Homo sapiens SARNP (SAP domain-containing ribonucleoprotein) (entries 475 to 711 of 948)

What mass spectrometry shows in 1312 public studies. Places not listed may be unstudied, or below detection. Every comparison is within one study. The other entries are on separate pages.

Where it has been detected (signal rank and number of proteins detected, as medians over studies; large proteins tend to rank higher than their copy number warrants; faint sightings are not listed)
• liver metastasis: no. 1400 of 7000 (1 study)
• OVCAR-8 cells: no. 1300 of 6300 (2 studies, 650 to 2000)
• iPS cells: no. 1000 of 3800 (4 studies, 660 to 1300)
• A549 cells (Homo sapiens with Human adenovirus C serotype 5): no. 1200 of 5600 (1 study)
• intestinal organoid monolayers (Homo sapiens with microbial community): no. 1300 of 6300 (1 study)
• lung microvascular endothelial cells: no. 1100 of 4600 (1 study)
• C3A cells: no. 980 of 3400 (1 study)
• HPDE cells: no. 840 of 2500 (1 study)
• endothelial cells: no. 860 of 2700 (2 studies, 670 to 1100)
• iPSC-derived neuronal cells: no. 1500 of 7600 (1 study)
• choroid plexus organoids: no. 1300 of 6300 (1 study)
• neuroblastoma cells: no. 670 of 1600 (3 studies, 220 to 670)
• colon goblet cells: no. 1400 of 6800 (1 study)
• podocytes: no. 870 of 2700 (2 studies, 610 to 1100)
• HBEC3-KT cells: no. 1200 of 4600 (1 study)
• BT12 cells: no. 820 of 2400 (1 study)
• aortic smooth muscle cells: no. 1200 of 5300 (1 study)
• HFE cells: no. 700 of 1700 (1 study)
• maternal-fetal contact region: no. 590 of 1200 (1 study)
• exocrine pancreas parenchyma: no. 850 of 2500 (1 study)
• THP-1 cells (Homo sapiens with Mycobacterium marinum): no. 940 of 3100 (1 study)
• HPNE cells: no. 1200 of 4900 (1 study)
• motor cortex: no. 950 of 3000 (1 study)
• CD8+ T cell clones: no. 920 of 2800 (1 study)
• HSMM-C3 cells: no. 1100 of 4100 (1 study)
• HFE145 cells: no. 840 of 2400 (1 study)
• spinal cord: no. 490 of 820 (1 study)
• pancreatic cancer cells: no. 1400 of 6300 (3 studies, 1300 to 2100)
• A-498 cells: no. 1300 of 5300 (2 studies, 850 to 1700)
• RCC4 cells: no. 1400 of 6300 (1 study)
• acute myeloid leukemia cells: no. 1100 of 4300 (1 study)
• glioblastoma stem cells: no. 940 of 2900 (2 studies, 850 to 1000)
• fibroblasts (Homo sapiens with Human betaherpesvirus 5): no. 1400 of 6900 (1 study)
• THP-1 cells (Homo sapiens with Semliki Forest virus): no. 1200 of 4900 (1 study)
• HFFF2 cells (Homo sapiens with Human betaherpesvirus 5): no. 1400 of 6800 (1 study)
• RPE1 cells: no. 1100 of 3800 (4 studies, 480 to 1300)
• pancreatic cancer cell lines: no. 1000 of 3500 (1 study)
• bladder cancer cell lines: no. 1200 of 4900 (1 study)
• alveolar type 2 epithelial cells: no. 890 of 2600 (1 study)
• jejunal enteroids: no. 1400 of 6700 (1 study)
• pancreatic ductal adenocarcinoma cells: no. 660 of 1400 (1 study)
• fibroblastic foci: no. 780 of 2000 (2 studies, 770 to 800)
• MelJuSo cells: no. 1200 of 5000 (2 studies, 730 to 1800)
• Hep3B2.1-7 cells: no. 1400 of 6600 (1 study)
• colon: no. 1200 of 4300 (8 studies, middle half 860 to 2000)
• subplate: no. 510 of 830 (1 study)
• NCH82 cells: no. 900 of 2600 (1 study)
• iPSC-derived myoblasts: no. 1300 of 5700 (1 study)
• 786-O cells: no. 830 of 2200 (1 study)
• OKF6/TERT1 cells: no. 1200 of 4100 (1 study)
• RERF-LC-KJ cells: no. 1000 of 3300 (1 study)
• OECM-1 cells: no. 1500 of 6700 (1 study)
• HFF-1 cells (Homo sapiens with Human betaherpesvirus 5): no. 1300 of 5100 (1 study)
• metastatic pancreatic ductal adenocarcinoma tumor: no. 1500 of 7000 (1 study)
• Hs 766T cells: no. 880 of 2400 (2 studies, 810 to 950)
• primary hepatocytes: no. 1300 of 5400 (2 studies, 1200 to 1400)
• KBM-7 cells: no. 1600 of 7500 (1 study)
• SK-N-SH cells (Homo sapiens with Severe acute respiratory syndrome coronavirus 2): no. 1200 of 4600 (1 study)
• retinal pigment epithelium: no. 1500 of 7100 (1 study)
• embryo: no. 620 of 1200 (1 study)
• NB4 cells: no. 1100 of 3800 (1 study)
• lung tumor: no. 1200 of 4700 (5 studies, 970 to 3000)
• H4 cells: no. 1300 of 5100 (1 study)
• adipose tissue mast cells: no. 990 of 3000 (1 study)
• cancer-associated fibroblasts: no. 1500 of 6700 (2 studies, 1100 to 1900)
• HCC1937 cells: no. 1200 of 4100 (1 study)
• A431/CCKBR cells: no. 1100 of 3500 (1 study)
• UM-UC-3 cells: no. 1200 of 4100 (2 studies, 910 to 1400)
• pheochromocytoma cells: no. 1100 of 3600 (1 study)
• myotubes: no. 920 of 2500 (3 studies, 690 to 1400)
• SiHa cells (Homo sapiens with Human papillomavirus type 16): no. 1100 of 3900 (1 study)
• pancreatic β-like cell spheroids: no. 890 of 2400 (1 study)
• cartilage chondrocytes: no. 1000 of 3100 (1 study)
• dermal microvascular endothelial cells: no. 1500 of 6700 (2 studies, 1400 to 1600)
• Caki-1 cells: no. 860 of 2200 (3 studies, 700 to 1200)
• granulosa cells: no. 1200 of 4000 (4 studies, 440 to 1300)
• teratoma: no. 1100 of 3400 (1 study)
• GP2d cells: no. 1500 of 6200 (1 study)
• MRC-5 cells: no. 910 of 2400 (2 studies, 850 to 970)
• monocyte-derived macrophages: no. 1200 of 4300 (9 studies, middle half 1000 to 1800)
• A549 cells (Homo sapiens with Severe acute respiratory syndrome coronavirus 2): no. 1200 of 4100 (4 studies, 1000 to 1300)
• 2102Ep cells: no. 1100 of 3200 (1 study)
• soleus muscle: no. 1300 of 4700 (2 studies, 1000 to 1600)
• head and neck squamous cell carcinoma tumor: no. 1800 of 9200 (1 study)
• WPMY-1 cells: no. 1000 of 3100 (1 study)
• liver spheroids: no. 1500 of 5900 (1 study)
• myoblasts (Homo sapiens with Zika virus): no. 1100 of 3300 (1 study)
• internal thoracic artery endothelial cells: no. 1100 of 3000 (1 study)
• QH cells: no. 1100 of 3500 (1 study)
• colorectal tumor: no. 1200 of 4000 (5 studies, 850 to 2300)
• cancer cell lines: no. 1600 of 6600 (1 study)
• cardiac fibroblasts: no. 1100 of 3200 (2 studies, 860 to 1300)
• Panc 10.05 cells: no. 1400 of 5500 (1 study)
• epidermis: no. 970 of 2400 (2 studies, 570 to 1400)
• bronchial epithelial cells: no. 1200 of 3700 (3 studies, 380 to 2000)
• MDA-MB-415 cells: no. 1300 of 4000 (1 study)
• HGEK-16 gingival keratinocytes (Homo sapiens with Aggregatibacter actinomycetemcomitans): no. 1100 of 3300 (1 study)
• A549-ACE2 cells (Homo sapiens with Severe acute respiratory syndrome-related coronavirus): no. 1500 of 5700 (1 study)
• LNCaP-abl cells: no. 860 of 1900 (1 study)
• LN-229 cells: no. 880 of 2000 (2 studies, 700 to 1100)
• N/TERT keratinocytes: no. 1400 of 4700 (1 study)
• endometrium: no. 1300 of 4000 (1 study)
• SK-BR-3 cells: no. 1500 of 5600 (3 studies, 260 to 1700)
• iPSC-derived macrophages: no. 1300 of 4500 (4 studies, 740 to 2000)
• glioblastoma tumor: no. 1100 of 3100 (1 study)
• HFFF2 cells: no. 1600 of 6700 (1 study)
• HCA2 fibroblasts: no. 890 of 2000 (1 study)
• OE33 cells: no. 1200 of 3700 (1 study)
• C-28/I2 cells: no. 1300 of 3800 (1 study)
• sonicate fluid: no. 640 of 1000 (1 study)
• urothelial tumoroids: no. 1300 of 3800 (1 study)
• BT-474 cells: no. 1600 of 5800 (4 studies, 670 to 1700)
• BxPC-3 cells: no. 1200 of 3300 (3 studies, 830 to 1200)
• LUHMES cells: no. 1400 of 4700 (2 studies, 490 to 2300)
• HMEC-1 cells: no. 1200 of 3300 (1 study)
• UPMM3 cells: no. 1200 of 3200 (1 study)
• distal colon: no. 820 of 1600 (1 study)
• prostate: no. 1400 of 4700 (2 studies, 1300 to 1500)
• myoblasts: no. 1100 of 2700 (2 studies, 1000 to 1100)
• CHME3 cells: no. 1300 of 3800 (1 study)
• iPSC-derived cardioids: no. 1400 of 4600 (1 study)
• kidney tubulointerstitium: no. 1700 of 6800 (1 study)
• naive pluripotent stem cells: no. 1400 of 4300 (1 study)
• glomerulus: no. 900 of 1900 (3 studies, 720 to 920)
• NUGC cells: no. 1000 of 2200 (1 study)
• jejunal enterocytes: no. 1700 of 6200 (1 study)
• differentiated neural progenitor cells: no. 1600 of 5900 (1 study)
• SK-MEL-239 cells: no. 1500 of 4700 (1 study)
• iPSC-derived endothelial cells: no. 1700 of 6700 (1 study)
• esophageal epithelium: no. 1100 of 2500 (1 study)
• A673 cells: no. 1600 of 5900 (2 studies, 1400 to 1900)
• MNT-1 cells: no. 1600 of 5800 (2 studies, 810 to 2500)
• jejunal mucosa: no. 1700 of 6400 (1 study)
• alveoli: no. 810 of 1400 (1 study)
• ABC-1 cells: no. 1200 of 3300 (1 study)
• RD cells (Homo sapiens with Enterovirus A71): no. 1100 of 2600 (1 study)
• proximal colon: no. 860 of 1600 (1 study)
• monocyte-derived dendritic cells: no. 1000 of 2100 (1 study)
• limbal epithelial stem cells: no. 1400 of 4100 (1 study)
• pancreatic tumor: no. 1600 of 5100 (4 studies, 1300 to 5100)
• synovial membrane: no. 1800 of 7000 (1 study)
• breast: no. 1800 of 6600 (2 studies, 820 to 2800)
• brain: no. 1600 of 5100 (3 studies, 1200 to 2100)
• colon submucosa/wall: no. 1200 of 3000 (1 study)
• NCI-H838 cells: no. 1200 of 3100 (1 study)
• gingival crevicular fluid (Homo sapiens with microbial community): no. 1100 of 2500 (1 study)
• SNU-423 cells: no. 1800 of 6600 (1 study)
• SW1710 cells: no. 1100 of 2500 (1 study)
• skin: no. 1300 of 3400 (8 studies, middle half 820 to 1600)
• heart: no. 1300 of 3500 (4 studies, 730 to 2800)
• VM-Cub-1 cells: no. 1100 of 2400 (1 study)
• skin mast cells: no. 1200 of 2900 (1 study)
• high-grade glioma: no. 1300 of 3500 (2 studies, 820 to 1800)
• pancreatic stroma: no. 1000 of 2000 (1 study)
• SW1990 cells: no. 1900 of 7000 (1 study)
• mature scar: no. 850 of 1400 (1 study)
• mesenchymal stem cells: no. 1800 of 6300 (3 studies, 910 to 2300)
• lymphoblastoid cells: no. 1400 of 3600 (2 studies)
• MCF7-TR cells: no. 810 of 1300 (1 study)
• lung alveoli: no. 940 of 1700 (1 study)
• pleura: no. 1700 of 5500 (1 study)
• terminal ileum: no. 900 of 1500 (1 study)
• cardiac microtissue: no. 1300 of 3300 (1 study)
• placenta: no. 930 of 1600 (1 study)
• prostate tumor xenograft: no. 900 of 1500 (1 study)
• bone marrow stromal stem cells: no. 1400 of 3700 (1 study)
• right atrium: no. 1700 of 5200 (2 studies, 1600 to 1800)
• HFF-1 cells (Homo sapiens with Monkeypox virus): no. 1300 of 3000 (1 study)
• left ventricle: no. 1800 of 5600 (4 studies, 1500 to 2000)
• patient-derived tumoroids: no. 1900 of 6600 (1 study)
• C-33 A cells: no. 870 of 1400 (1 study)
• astrocytes (Homo sapiens with Severe acute respiratory syndrome coronavirus 2): no. 1800 of 5600 (1 study)
• cytotrophoblast progenitor cells: no. 1300 of 2900 (1 study)
• meibomian gland carcinoma cells: no. 1500 of 3800 (1 study)
• SCC61 cells: no. 1400 of 3300 (1 study)
• paraganglioma: no. 1400 of 3500 (1 study)
• astrocytes (Homo sapiens with Human immunodeficiency virus 1 with Severe acute respiratory syndrome coronavirus 2): no. 1800 of 5600 (1 study)
• HFFF-TERT fibroblasts (Homo sapiens with human cytomegalovirus): no. 1900 of 5800 (1 study)
• gastric tumor tissue: no. 960 of 1500 (1 study)
• NUGC-4 cells: no. 1200 of 2300 (1 study)
• kidney: no. 1400 of 3200 (7 studies, 830 to 3800)
• hippocampal graft (Homo sapiens with Mus musculus): no. 2200 of 7600 (1 study)
• adipose-derived stem cells: no. 1400 of 3100 (1 study)
• SiHa cells: no. 950 of 1400 (1 study)
• bronchial epithelial cells (Homo sapiens with Severe acute respiratory syndrome coronavirus 2): no. 1900 of 5400 (1 study)
• MO3.13 cells: no. 1300 of 2400 (2 studies, 300 to 2200)
• nasal secretions: no. 950 of 1400 (1 study)
• vertebra: no. 1900 of 5700 (1 study)
• fibroblasts (Homo sapiens with Murine respirovirus): no. 2200 of 7300 (1 study)
• epithelial cells: no. 1400 of 2900 (1 study)
• hepatocytes: no. 1600 of 3800 (6 studies, 1400 to 2000)
• anterior lens capsule: no. 1900 of 5500 (1 study)
• urinary bladder: no. 1800 of 4600 (1 study)
• monocytes (Homo sapiens with Zika virus): no. 1400 of 2800 (1 study)
• circulating osteoprogenitor cells: no. 1400 of 2900 (1 study)
• urothelial tumor cells: no. 1600 of 3700 (1 study)
• bronchial epithelial cells (Homo sapiens with Severe acute respiratory syndrome-related coronavirus): no. 2000 of 5400 (1 study)
• iPSC-derived microglia: no. 1900 of 5000 (2 studies, 1700 to 2100)
• adipocytes: no. 1500 of 3000 (1 study)
• brown adipocytes: no. 1500 of 3100 (1 study)
• colon mucosa: no. 1800 of 4200 (3 studies, 1500 to 2000)
• UPMM2 cells: no. 1500 of 3000 (1 study)
• heart left ventricle: no. 2000 of 5600 (2 studies, 1800 to 2300)
• left atrium: no. 2000 of 5300 (1 study)
• interventricular septum: no. 2000 of 5400 (1 study)
• MCF7 and T47D cells: no. 2400 of 7400 (1 study)
• NCI-H292 cells: no. 1300 of 2000 (1 study)
• foreskin fibroblasts: no. 1500 of 3000 (3 studies, 1100 to 1600)
• lymph node: no. 1300 of 2000 (1 study)
• 92-1 cells: no. 1500 of 2900 (1 study)
• substantia nigra: no. 2000 of 5200 (1 study)
• UPMD2 cells: no. 1600 of 3200 (1 study)
• ileum: no. 1700 of 3500 (1 study)
• liver: no. 2000 of 4800 (16 studies, middle half 1400 to 2500)
• bone marrow mesenchymal progenitor cells: no. 1700 of 3500 (1 study)
• 1BR3-hTERT cells: no. 2500 of 7400 (1 study)
• HepaRG cells: no. 1400 of 2300 (2 studies, 1100 to 1600)
• SUIT-2.028 cells: no. 1200 of 1700 (1 study)
• triple-negative breast cancer cells: no. 1400 of 2300 (1 study)
• cultured adipocytes: no. 2300 of 6000 (1 study)
• macrophages: no. 1800 of 3600 (2 studies, 1500 to 2100)
• D283 Med cells: no. 2900 of 9600 (1 study)
• Purkinje cells: no. 1800 of 3400 (1 study)
• kidney cortex: no. 1700 of 3100 (3 studies, 150 to 2300)
• thoracic aorta: no. 2600 of 6800 (1 study)
• HepAD38 cells: no. 2100 of 4400 (1 study)
• intestinal epithelial cell monolayers: no. 2400 of 5500 (1 study)
• Tig120 fibroblasts: no. 1900 of 3500 (1 study)
• cerebellum: no. 2000 of 3700 (3 studies, 1300 to 2600)
• skeletal muscle myotubes: no. 1900 of 3600 (1 study)
• hepatocyte spheroids: no. 1900 of 3200 (3 studies, 1800 to 1900)
• skull: no. 2300 of 5100 (1 study)
• SGBS preadipocytes: no. 1700 of 2600 (1 study)
• skeletal muscle: no. 1900 of 3200 (7 studies, 590 to 2300)
• dorsolateral prefrontal cortex: no. 1800 of 2800 (1 study)
• pancreatic tumor epithelium: no. 1900 of 3200 (1 study)
• bile duct: no. 1800 of 2800 (2 studies, 520 to 3000)